Title: NP_001231584 – mesencephalic astrocyte-derived neurotrophic factor precursor in Sus scrofa

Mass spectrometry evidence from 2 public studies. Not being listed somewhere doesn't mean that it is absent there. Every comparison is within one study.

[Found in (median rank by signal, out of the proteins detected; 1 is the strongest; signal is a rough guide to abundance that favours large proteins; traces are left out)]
- adenohypophysis: no. 250 of 2600 (1 study)
- liver: no. 550 of 1500 (1 study)

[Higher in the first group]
- adenohypophysis of 6-month-old pigs; GHR knockout vs wild type: 1.9× (n=4)